Title: SCO5406 (AIM24 family protein), Streptomyces coelicolor

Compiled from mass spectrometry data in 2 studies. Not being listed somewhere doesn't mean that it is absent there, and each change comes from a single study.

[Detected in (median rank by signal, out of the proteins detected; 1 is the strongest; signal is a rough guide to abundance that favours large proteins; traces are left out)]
cultured cells | #980 of 1900 (1 study)

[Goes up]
mycelium of Streptomyces coelicolor M145 from batch fermentations | 41 h vs 29 h after inoculation (after vs before phosphate depletion) | quantified only in M145 41 h (n=3)
Streptomyces coelicolor colonies grown on SFM agar | strain 9H1B vs wild type | 1.8-fold (n=3)